ENPP6 (glycerophosphocholine cholinephosphodiesterase) in Felis catus

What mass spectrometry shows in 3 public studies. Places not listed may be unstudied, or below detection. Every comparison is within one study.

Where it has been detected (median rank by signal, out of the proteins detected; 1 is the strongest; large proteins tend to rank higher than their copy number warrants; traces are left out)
- renal cortex [no. 920 of 2600 (1 study)]
- brain [no. 760 of 1300 (1 study)]
- renal medulla [no. 1700 of 2400 (1 study)]
- oocytes [no. 2200 of 3200 (1 study)]